P0458E05.23-1 5-oxoprolinase in Oryza sativa [A0A979HL75]

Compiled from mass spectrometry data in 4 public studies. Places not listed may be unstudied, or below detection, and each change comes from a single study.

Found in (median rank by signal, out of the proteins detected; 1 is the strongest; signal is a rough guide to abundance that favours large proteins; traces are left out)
leaf — rank 1500 of 7500 (3 studies, 520 to 1600)
seedling — rank 1100 of 4200 (1 study)
seed — rank 1600 of 6000 (1 study)